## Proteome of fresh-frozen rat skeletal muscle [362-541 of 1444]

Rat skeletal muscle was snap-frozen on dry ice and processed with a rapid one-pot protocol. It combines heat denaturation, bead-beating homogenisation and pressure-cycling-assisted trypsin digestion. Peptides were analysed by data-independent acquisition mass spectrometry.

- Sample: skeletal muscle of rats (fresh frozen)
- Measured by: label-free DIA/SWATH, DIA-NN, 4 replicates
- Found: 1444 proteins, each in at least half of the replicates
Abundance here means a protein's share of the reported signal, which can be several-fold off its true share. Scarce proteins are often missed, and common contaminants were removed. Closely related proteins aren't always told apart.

- Rpl12 Large ribosomal subunit protein uL11 | 89 ppm
- Rhoa Transforming protein RhoA | 89 ppm
- Rps3 Small ribosomal subunit protein uS3 | 89 ppm
- Mavs Mitochondrial antiviral-signaling protein | 88 ppm
- Vapb Vesicle-associated membrane protein-associated protein B | 87 ppm
- Eef1a1 Elongation factor 1-alpha 1 | 87 ppm
- Rps2 Small ribosomal subunit protein uS5 | 87 ppm
- Carnmt1 Carnosine N-methyltransferase | 87 ppm
- Rpl23a Large ribosomal subunit protein uL23 | 86 ppm
- Nsfl1c NSFL1 cofactor p47 | 86 ppm
- Rpsa Small ribosomal subunit protein uS2 | 86 ppm
- Fth1 Ferritin heavy chain | 86 ppm
- Rpl13 Large ribosomal subunit protein eL13 | 86 ppm
- Rpl4 Large ribosomal subunit protein uL4 | 86 ppm
- Hspb8 Heat shock protein beta-8 | 86 ppm
- Mpc1 Mitochondrial pyruvate carrier 1 | 85 ppm
- Rpl10a Large ribosomal subunit protein uL1 | 85 ppm
- Hibadh 3-hydroxyisobutyrate dehydrogenase, mitochondrial | 85 ppm
- Rpl18 Large ribosomal subunit protein eL18 | 85 ppm
- Nid1 Nidogen-1 | 85 ppm
- Apoa1 Apolipoprotein A-I | 85 ppm
- H2az1 Histone H2A.Z | 84 ppm
- Crip1 Cysteine-rich protein 1 | 84 ppm
- Stxbp1 Syntaxin-binding protein 1 | 84 ppm, found in 3 of 4
- Tmod2 Tropomodulin-2 | 84 ppm
- Aifm1 Apoptosis-inducing factor 1, mitochondrial | 84 ppm
- Rpl22 Large ribosomal subunit protein eL22 | 84 ppm
- Cav1 Caveolin-1 | 84 ppm
- Ppp3ca Protein phosphatase 3 catalytic subunit alpha | 83 ppm
- Ptgr2 Prostaglandin reductase 2 | 83 ppm
- Atic Bifunctional purine biosynthesis protein ATIC | 82 ppm
- Igg-2a Ig gamma-2A chain C region | 82 ppm
- Rnh1 Ribonuclease inhibitor | 81 ppm
- Gsn Gelsolin | 81 ppm
- Rpl26 Large ribosomal subunit protein uL24 | 81 ppm
- Gpat3 Glycerol-3-phosphate acyltransferase 3 | 80 ppm
- Hsp90aa1 Heat shock protein HSP 90-alpha | 80 ppm
- Hnrnpa3 Heterogeneous nuclear ribonucleoprotein A3 | 80 ppm
- Dmd Dystrophin | 79 ppm
- Rad50 DNA repair protein RAD50 | 79 ppm
- Lamb2 Laminin subunit beta-2 | 79 ppm
- Aprt Adenine phosphoribosyltransferase | 78 ppm
- Rps25 Small ribosomal subunit protein eS25 | 78 ppm
- Rps8 Small ribosomal subunit protein eS8 | 77 ppm
- Hnrnpk Heterogeneous nuclear ribonucleoprotein K | 77 ppm
- Ctsd Cathepsin D | 77 ppm
- Rps26 Small ribosomal subunit protein eS26 | 77 ppm
- Rpl19 Large ribosomal subunit protein eL19 | 77 ppm
- Pdia3 Protein disulfide-isomerase A3 | 77 ppm
- Decr1 2,4-dienoyl-CoA reductase [(3E)-enoyl-CoA-producing], mitochondrial | 77 ppm
- Rps4x Small ribosomal subunit protein eS4 | 77 ppm
- Skp1 S-phase kinase-associated protein 1 | 77 ppm
- Smc1a Structural maintenance of chromosomes protein 1A | 76 ppm
- Rpl10 Large ribosomal subunit protein uL16 | 76 ppm
- Hsdl2 Hydroxysteroid dehydrogenase-like protein 2 | 75 ppm
- Araf Serine/threonine-protein kinase A-Raf | 75 ppm, found in 3 of 4
- Adh5 Alcohol dehydrogenase class-3 | 75 ppm
- Aldh5a1 Succinate-semialdehyde dehydrogenase, mitochondrial | 74 ppm
- Gstm7 Glutathione S-transferase Mu 7 | 74 ppm
- Anxa3 Annexin A3 | 74 ppm
- Psma1 Proteasome subunit alpha type-1 | 73 ppm
- Mt-nd5 NADH-ubiquinone oxidoreductase chain 5 | 73 ppm
- Glul Glutamine synthetase | 72 ppm
- Rpl24 Large ribosomal subunit protein eL24 | 72 ppm
- Sbk2 Serine/threonine-protein kinase SBK2 | 72 ppm
- Cuta Protein CutA | 72 ppm
- Hp Haptoglobin | 72 ppm
- Calu Calumenin | 71 ppm
- H1-5 Histone H1.5 | 71 ppm
- Psmc3 26S proteasome regulatory subunit 6A | 71 ppm
- Col5a1 Collagen alpha-1(V) chain | 71 ppm
- Eif3j Eukaryotic translation initiation factor 3 subunit J | 70 ppm
- Tppp3 Tubulin polymerization-promoting protein family member 3 | 70 ppm
- Cap2 Adenylyl cyclase-associated protein 2 | 70 ppm
- Ak2 Adenylate kinase 2, mitochondrial | 70 ppm
- Fga Fibrinogen alpha chain | 69 ppm
- Rplp0 Large ribosomal subunit protein uL10 | 69 ppm
- Agrn Agrin | 69 ppm
- Rtn4 Reticulon-4 | 69 ppm
- Cd59 CD59 glycoprotein | 68 ppm
- Hspa4 Heat shock 70 kDa protein 4 | 67 ppm
- Cyb5r1 NADH-cytochrome b5 reductase 1 | 67 ppm
- Stxbp2 Syntaxin-binding protein 2 | 67 ppm
- St13 Hsc70-interacting protein | 67 ppm
- Pdk2 [Pyruvate dehydrogenase (acetyl-transferring)] kinase isozyme 2, mitochondrial | 67 ppm
- Camk2b Calcium/calmodulin-dependent protein kinase type II subunit beta | 66 ppm
- Ldhc L-lactate dehydrogenase C chain | 65 ppm, found in 2 of 4
- Cacnb1 Voltage-dependent L-type calcium channel subunit beta-1 | 65 ppm
- Coq3 Ubiquinone biosynthesis O-methyltransferase, mitochondrial | 65 ppm
- Ppp1cb Serine/threonine-protein phosphatase PP1-beta catalytic subunit | 65 ppm
- Prkar1a cAMP-dependent protein kinase type I-alpha regulatory subunit | 65 ppm
- Map4 Microtubule-associated protein 4 | 65 ppm
- Myh9 Myosin-9 | 64 ppm
- Mthfd1 C-1-tetrahydrofolate synthase, cytoplasmic | 64 ppm
- Rps5 Small ribosomal subunit protein uS7 | 64 ppm
- Synpo Synaptopodin | 64 ppm
- Acsl6 Long-chain-fatty-acid--CoA ligase 6 | 64 ppm
- Nampt Nicotinamide phosphoribosyltransferase | 63 ppm
- Rpl17 Large ribosomal subunit protein uL22 | 63 ppm
- Rpl7 Large ribosomal subunit protein uL30 | 63 ppm
- Rps7 Small ribosomal subunit protein eS7 | 63 ppm
- Rps15a Small ribosomal subunit protein uS8 | 63 ppm
- Slmap Sarcolemmal membrane-associated protein | 63 ppm
- Rpl11 Large ribosomal subunit protein uL5 | 63 ppm
- Rpl31 Large ribosomal subunit protein eL31 | 62 ppm
- Anp32e Acidic leucine-rich nuclear phosphoprotein 32 family member E | 62 ppm
- Rps16 Small ribosomal subunit protein uS9 | 62 ppm
- Ptges3 Prostaglandin E synthase 3 | 62 ppm
- Rpl14 Large ribosomal subunit protein eL14 | 62 ppm
- Ppib Peptidyl-prolyl cis-trans isomerase B | 61 ppm
- Cp Ceruloplasmin | 61 ppm
- Gpd2 Glycerol-3-phosphate dehydrogenase, mitochondrial | 61 ppm
- Tst Thiosulfate sulfurtransferase | 61 ppm
- Txnl1 Thioredoxin-like protein 1 | 61 ppm
- Capns1 Calpain small subunit 1 | 61 ppm
- Mcpt1 Mast cell protease 1 | 61 ppm
- Cmpk1 UMP-CMP kinase | 61 ppm
- Macroh2a1 Core histone macro-H2A.1 | 61 ppm
- Cbr1 Carbonyl reductase [NADPH] 1 | 61 ppm
- Acat2 Acetyl-CoA acetyltransferase, cytosolic | 60 ppm, found in 3 of 4
- Rpl15 Large ribosomal subunit protein eL15 | 60 ppm
- Rps13 Small ribosomal subunit protein uS15 | 60 ppm
- Bckdha 2-oxoisovalerate dehydrogenase subunit alpha, mitochondrial | 60 ppm
- Bgn Biglycan | 60 ppm
- Msn Moesin | 60 ppm
- Rps19 Small ribosomal subunit protein eS19 | 60 ppm
- Dnaja2 DnaJ homolog subfamily A member 2 | 60 ppm
- Rps20 Small ribosomal subunit protein uS10 | 60 ppm
- Rpl9 Large ribosomal subunit protein uL6 | 59 ppm
- Hagh Hydroxyacylglutathione hydrolase, mitochondrial | 59 ppm
- Pcca Propionyl-CoA carboxylase alpha chain, mitochondrial | 59 ppm
- Lrpprc Leucine-rich PPR motif-containing protein, mitochondrial | 58 ppm
- Plcb4 1-phosphatidylinositol 4,5-bisphosphate phosphodiesterase beta-4 | 58 ppm, found in 3 of 4
- Nexn Nexilin | 58 ppm
- Cmbl Carboxymethylenebutenolidase homolog | 58 ppm
- Glrx3 Glutaredoxin-3 | 58 ppm
- Bcat2 Branched-chain-amino-acid aminotransferase, mitochondrial | 58 ppm
- Mug1 Murinoglobulin-1 | 58 ppm
- Gstt1 Glutathione S-transferase theta-1 | 58 ppm, found in 3 of 4
- Hnrnpu Heterogeneous nuclear ribonucleoprotein U | 58 ppm
- Pgls 6-phosphogluconolactonase | 58 ppm
- Rpl30 Large ribosomal subunit protein eL30 | 58 ppm
- Map2k1 Dual specificity mitogen-activated protein kinase kinase 1 | 58 ppm
- Akr7a2 Aflatoxin B1 aldehyde reductase member 2 | 57 ppm
- Rad23b UV excision repair protein RAD23 homolog B | 57 ppm
- Psma7 Proteasome subunit alpha type-7 | 57 ppm
- Nedd8 Ubiquitin-like protein NEDD8 | 57 ppm
- Aco1 Cytoplasmic aconitate hydratase | 57 ppm
- Elob Elongin-B | 57 ppm
- Rps11 Small ribosomal subunit protein uS17 | 57 ppm
- Fahd2a Oxaloacetate tautomerase Fahd2a, mitochondrial | 57 ppm
- Psmb1 Proteasome subunit beta type-1 | 56 ppm
- Kng1 Kininogen-1 | 56 ppm
- Dnm1l Dynamin-1-like protein | 56 ppm
- Fam162a Protein FAM162A | 55 ppm
- Cltc Clathrin heavy chain 1 | 55 ppm
- Ca2 Carbonic anhydrase 2 | 55 ppm
- Idh1 Isocitrate dehydrogenase [NADP] cytoplasmic | 55 ppm
- Adk Adenosine kinase | 54 ppm
- Phka1 Phosphorylase b kinase regulatory subunit alpha, skeletal muscle isoform | 54 ppm
- Fam210a Protein FAM210A | 54 ppm
- Cavin2 Caveolae-associated protein 2 | 54 ppm
- Rps17 Small ribosomal subunit protein eS17 | 54 ppm
- Cdc42 Cell division control protein 42 homolog | 54 ppm
- Capn2 Calpain-2 catalytic subunit | 53 ppm
- Aldh4a1 Delta-1-pyrroline-5-carboxylate dehydrogenase, mitochondrial | 53 ppm
- Lypla1 Acyl-protein thioesterase 1 | 53 ppm
- Ca1 Carbonic anhydrase 1 | 53 ppm
- Psma6 Proteasome subunit alpha type-6 | 53 ppm
- Rpl27 Large ribosomal subunit protein eL27 | 53 ppm
- Gars1 Glycine--tRNA ligase | 53 ppm
- Cox6a2 Cytochrome c oxidase subunit 6A2, mitochondrial | 53 ppm
- Rpl36 Large ribosomal subunit protein eL36 | 52 ppm
- Slc25a20 Mitochondrial carnitine/acylcarnitine carrier protein | 52 ppm
- Arl6ip5 PRA1 family protein 3 | 52 ppm
- Rab11b Ras-related protein Rab-11B | 52 ppm
- C1qbp Complement component 1 Q subcomponent-binding protein, mitochondrial | 52 ppm
- Pbxip1 Pre-B-cell leukemia transcription factor-interacting protein 1 | 52 ppm
- Gcsh Glycine cleavage system H protein, mitochondrial | 52 ppm
- Cavin4 Caveolae-associated protein 4 | 51 ppm